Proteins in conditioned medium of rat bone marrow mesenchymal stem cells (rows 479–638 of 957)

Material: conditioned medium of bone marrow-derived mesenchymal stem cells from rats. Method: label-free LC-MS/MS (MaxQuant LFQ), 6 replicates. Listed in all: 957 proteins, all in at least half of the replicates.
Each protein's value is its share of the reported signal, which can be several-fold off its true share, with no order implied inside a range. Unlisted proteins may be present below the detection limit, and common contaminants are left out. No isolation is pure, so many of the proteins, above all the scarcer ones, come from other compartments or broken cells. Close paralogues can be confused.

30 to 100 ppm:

| gene or accession | description | annotated in |
| --- | --- | --- |
| Aars1 | Alanine--tRNA ligase, cytoplasmic | cytoplasm and nucleus |
| Acat2 | Acetyl-CoA acetyltransferase, cytosolic | cytoplasm and cytosol |
| Aco1 | Cytoplasmic aconitate hydratase | cytoplasm and cytosol |
| Adprh | ADP-ribosylhydrolase ARH1 |  |
| Agrn | Agrin | synapse and cell membrane |
| Ap1m1 | AP-1 complex subunit mu-1 | cytoplasmic vesicle and clathrin-coated vesicle membrane |
| Apeh | Acylamino-acid-releasing enzyme | cytoplasm |
| Apex1 | DNA repair nuclease/redox regulator APEX1 | nucleus and nucleolus |
| Arg1 | Arginase-1 | cytoplasm and cytoplasmic granule |
| Atp6ap1 | V-type proton ATPase subunit S1 | endoplasmic reticulum and cytoplasmic vesicle |
| C1qbp | Complement component 1 Q subcomponent-binding protein, mitochondrial | mitochondrion and nucleus |
| Capns1 | Calpain small subunit 1 | cytoplasm and cell membrane |
| Capza2 | F-actin-capping protein subunit alpha-2 |  |
| Cast | Calpastatin |  |
| Cct2 | T-complex protein 1 subunit beta | cytoplasm |
| Cct3 | T-complex protein 1 subunit gamma | cytoplasm |
| Cdc37 | Hsp90 co-chaperone Cdc37 | cytoplasm |
| Cdv3 | Protein CDV3 homolog | cytoplasm |
| Clic1 | Chloride intracellular channel protein 1 | nucleus and cytoplasm |
| Clu | Clusterin | secreted and nucleus |
| Cnn1 | Calponin-1 |  |
| Comp | Cartilage oligomeric matrix protein | secreted and extracellular space |
| Copb1 | Coatomer subunit beta | cytoplasm and Golgi |
| Cops2 | COP9 signalosome complex subunit 2 | cytoplasm and nucleus |
| Cops4 | COP9 signalosome complex subunit 4 | cytoplasm and nucleus |
| Crk | Adapter molecule crk | cytoplasm and cell membrane |
| Ctbs | Di-N-acetylchitobiase | lysosome |
| Ctsz | Cathepsin Z | secreted |
| Czib | CXXC motif containing zinc binding protein |  |
| Dbn1 | Drebrin | cytoplasm and cell projection |
| Dctn1 | Dynactin subunit 1 | cytoplasm and cytoskeleton |
| Dstn | Destrin |  |
| Eef1d | Elongation factor 1-delta | nucleus |
| Eif3a | Eukaryotic translation initiation factor 3 subunit A | cytoplasm |
| Eif3b | Eukaryotic translation initiation factor 3 subunit B | cytoplasm and stress granule |
| Eif3c | Eukaryotic translation initiation factor 3 subunit C | cytoplasm |
| Epdr1 | Mammalian ependymin-related protein 1 | lysosome and secreted |
| Erp29 | Endoplasmic reticulum resident protein 29 | endoplasmic reticulum and melanosome |
| Fhl1 | Four and a half LIM domains protein 1 | cytoplasm |
| Fstl3 | Follistatin-related protein 3 | secreted and nucleus |
| Galns | N-acetylgalactosamine-6-sulfatase | lysosome |
| Galnt10 | Polypeptide N-acetylgalactosaminyltransferase 10 | Golgi |
| Glo1 | Lactoylglutathione lyase |  |
| Glud1 | Glutamate dehydrogenase 1, mitochondrial | mitochondrion and endoplasmic reticulum |
| Gmfb | Glia maturation factor beta |  |
| Gps1 | COP9 signalosome complex subunit 1 | cytoplasm and nucleus |
| Grem1 | Gremlin-1 | secreted |
| Hnrnpk | Heterogeneous nuclear ribonucleoprotein K | cytoplasm and nucleus |
| Iah1 | Isoamyl acetate-hydrolyzing esterase 1 homolog |  |
| Ifi30 | Gamma-interferon-inducible lysosomal thiol reductase | secreted and lysosome |
| Igfbp4 | Insulin-like growth factor-binding protein 4 | secreted |
| Igfbp6 | Insulin-like growth factor-binding protein 6 | secreted |
| Igsf10 | Immunoglobulin superfamily member 10 | secreted |
| Ilf2 | Interleukin enhancer-binding factor 2 | nucleus and nucleolus |
| Lamb2 | Laminin subunit beta-2 | secreted and extracellular space |
| Lap3 | Cytosol aminopeptidase | cytoplasm |
| Lasp1 | LIM and SH3 domain protein 1 | cytoplasm and cell cortex |
| Ldlr | Low-density lipoprotein receptor | cell membrane and membrane |
| Macroh2a1 | Core histone macro-H2A.1 | nucleus and chromosome |
| Manba | Beta-mannosidase | lysosome |
| Manf | Mesencephalic astrocyte-derived neurotrophic factor | secreted and endoplasmic reticulum |
| Mapre1 | Microtubule-associated protein RP/EB family member 1 | cytoplasm and cytoskeleton |
| Mcam | Cell surface glycoprotein MUC18 | cell membrane and perikaryon |
| Mtpn | Myotrophin | cytoplasm and nucleus |
| Myl3 | Myosin light chain 3 |  |
| Nap1l1 | Nucleosome assembly protein 1-like 1 | nucleus and melanosome |
| Nap1l4 | Nucleosome assembly protein 1-like 4 | nucleus and cytoplasm |
| Nedd8 | Ubiquitin-like protein NEDD8 | nucleus |
| Nenf | Neudesin | secreted and extracellular space |
| Niban1 | Protein Niban 1 | cytoplasm and membrane |
| Niban2 | Protein Niban 2 | cytoplasm and cytosol |
| NP_001006998.1 | sphingomyelin phosphodiesterase |  |
| NP_001013228.1 | peptidyl-prolyl cis-trans isomerase FKBP14 precursor |  |
| NP_001014793.1 | importin subunit alpha-3 |  |
| NP_001020806.2 | asparagine--tRNA ligase, cytoplasmic isoform 1 |  |
| NP_001030105.2 | arylsulfatase A precursor |  |
| NP_001099403.1 | actin-related protein 2/3 complex subunit 3 |  |
| NP_001099706.1 | flavin reductase (NADPH) |  |
| NP_001099789.1 | cysteine--tRNA ligase, cytoplasmic |  |
| NP_001100048.1 | semaphorin-3C precursor |  |
| NP_001101015.1 | importin-7 |  |
| NP_001101556.1 | early endosome antigen 1 |  |
| NP_001101794.1 | ran-specific GTPase-activating protein |  |
| NP_001102114.1 | microfibrillar-associated protein 5 precursor |  |
| NP_001108496.1 | vesicular integral-membrane protein VIP36 precursor |  |
| NP_001108506.1 | activator of 90 kDa heat shock protein ATPase homolog 1 |  |
| NP_001124020.1 | collagen alpha-1(XIV) chain precursor |  |
| NP_001163796.1 | alpha-actinin-2 |  |
| NP_001164071.1 | myosin-11 |  |
| NP_001178490.1 | latent-transforming growth factor beta-binding protein 3 precursor |  |
| NP_001178882.1 | phosphoglucomutase-like protein 5 |  |
| NP_001185509.1 | nascent polypeptide-associated complex subunit alpha isoform 2 |  |
| NP_113897.2 | 40S ribosomal protein S12 |  |
| NP_114461.3 | NEDD8-activating enzyme E1 regulatory subunit |  |
| NP_445941.2 | collagen alpha-1(XVIII) chain precursor |  |
| NP_446209.1 | aminoacyl tRNA synthase complex-interacting multifunctional protein 1 |  |
| NP_446358.2 | glutathione reductase |  |
| NP_598249.1 | ras GTPase-activating protein-binding protein 1 |  |
| NP_620244.1 | cadherin-13 precursor |  |
| NP_955404.1 | eukaryotic initiation factor 4A-I |  |
| NP_955412.1 | eukaryotic translation initiation factor 2 subunit 2 |  |
| NP_955436.1 | lysosomal alpha-mannosidase precursor |  |
| Nudc | Nuclear migration protein nudC | cytoplasm and cytoskeleton |
| Nutf2 | Nuclear transport factor 2 | cytoplasm and cytosol |
| Pafah1b1 | Platelet-activating factor acetylhydrolase IB subunit alpha | cytoplasm and cytoskeleton |
| Pawr | PRKC apoptosis WT1 regulator protein | cytoplasm and nucleus |
| Pcsk5 | Proprotein convertase subtilisin/kexin type 5 | secreted and endomembrane system |
| Pdcd6ip | Programmed cell death 6-interacting protein | cytoplasm and cytosol |
| Ppp1r14b | Protein phosphatase 1 regulatory subunit 14B | cytoplasm |
| Prdx3 | Thioredoxin-dependent peroxide reductase, mitochondrial | mitochondrion and cytoplasm |
| Prmt1 | Protein arginine N-methyltransferase 1 | nucleus and nucleoplasm |
| Prss35 | Inactive serine protease 35 | secreted |
| Psph | Phosphoserine phosphatase | cytoplasm and cytosol |
| Ptbp1 | Polypyrimidine tract-binding protein 1 | nucleus |
| Ptgr1 | Prostaglandin reductase 1 | cytoplasm |
| Ptma | Prothymosin alpha | nucleus |
| Purb | Transcriptional regulator protein Pur-beta | nucleus |
| Rars1 | Arginine--tRNA ligase, cytoplasmic | cytoplasm and cytosol |
| Rbm3 | RNA-binding protein 3 | nucleus and cytoplasm |
| Rexo2 | Oligoribonuclease, mitochondrial | mitochondrion and cytoplasm |
| Rpl5 | Large ribosomal subunit protein uL18 | cytoplasm and nucleus |
| Rps23 | Small ribosomal subunit protein uS12 | cytoplasm and cytosol |
| Rpsa | Small ribosomal subunit protein uS2 | cell membrane and cytoplasm |
| Sec13 | Protein SEC13 homolog | cytoplasmic vesicle and copii-coated vesicle membrane |
| Serpine2 | Glia-derived nexin | secreted and extracellular space |
| Sgta | Small glutamine-rich tetratricopeptide repeat-containing protein alpha | cytoplasm and nucleus |
| Snd1 | Staphylococcal nuclease domain-containing protein 1 | cytoplasm and nucleus |
| Sod1 | Superoxide dismutase [Cu-Zn] | cytoplasm and nucleus |
| Sod2 | Superoxide dismutase [Mn], mitochondrial | mitochondrion |
| Spon2 | Spondin-2 | secreted and extracellular space |
| Tbca | Tubulin-specific chaperone A | cytoplasm and cytoskeleton |
| Tcp1 | T-complex protein 1 subunit alpha | cytoplasm and cytosol |
| Tpp2 | Tripeptidyl-peptidase 2 | cytoplasm and nucleus |
| Uba52 | Ubiquitin-ribosomal protein eL40 fusion protein | cytoplasm and nucleus |
| Ube2v2 | Ubiquitin-conjugating enzyme E2 variant 2 |  |
| Uchl3 | Ubiquitin carboxyl-terminal hydrolase isozyme L3 | cytoplasm |
| Ufm1 | Ubiquitin-fold modifier 1 | nucleus and cytoplasm |
| Vcan | Versican core protein | secreted and extracellular space |
| XP_006230820.1 | peptidyl-prolyl cis-trans isomerase FKBP2 isoform X1 |  |
| XP_006233139.1 | olfactomedin-like protein 3 isoform X1 |  |
| XP_006234462.1 | peptidyl-prolyl cis-trans isomerase FKBP7 isoform X1 |  |
| XP_006236547.1 | chromobox protein homolog 3 isoform X1 |  |
| XP_006237820.1 | COP9 signalosome complex subunit 5 isoform X1 |  |
| XP_006238809.1 | putative hydroxypyruvate isomerase isoform X3 |  |
| XP_006243544.1 | phosphoacetylglucosamine mutase isoform X2 |  |
| XP_006245437.1 | calcium-binding protein 39 isoform X1 |  |
| XP_006251059.1 | phosphoglucomutase-2 isoform X2 |  |
| XP_006251823.1 | fermitin family homolog 2 isoform X6 |  |
| XP_006255682.1 | splicing factor 3B subunit 3 isoform X1 |  |
| XP_006257375.1 | collagen alpha-5(IV) chain isoform X4 |  |
| XP_008756141.1 | UPF0556 protein C19orf10 homolog isoform X1 |  |
| XP_008758543.1 | lysosomal acid lipase/cholesteryl ester hydrolase isoform X1 |  |
| XP_008759460.1 | thrombospondin-3 |  |
| XP_008760283.1 | inactive serine protease PAMR1 isoform X1 |  |
| XP_008764201.1 | collagen alpha-3(V) chain isoform X1 |  |
| XP_008767057.1 | eukaryotic translation initiation factor 4 gamma 1 isoform X5 |  |
| XP_008768399.1 | protein NOXP20 isoform X2 |  |
| XP_008770350.1 | palladin isoform X2 |  |
| XP_008773978.1 | LOW QUALITY PROTEIN: protein NDNF isoform X1 |  |
| XP_233542.4 | collagen alpha-2(VIII) chain |  |